== CRIP2 – Cysteine-rich protein 2 in Felis catus ==

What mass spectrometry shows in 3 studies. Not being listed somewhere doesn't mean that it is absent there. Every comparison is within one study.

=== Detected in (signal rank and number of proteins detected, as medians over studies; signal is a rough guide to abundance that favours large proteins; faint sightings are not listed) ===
- connective tissue: no. 200 of 1800 (1 study)
- renal medulla: no. 1200 of 2400 (1 study)
- renal cortex: no. 1400 of 2600 (1 study)
- oocytes: no. 2100 of 3200 (1 study)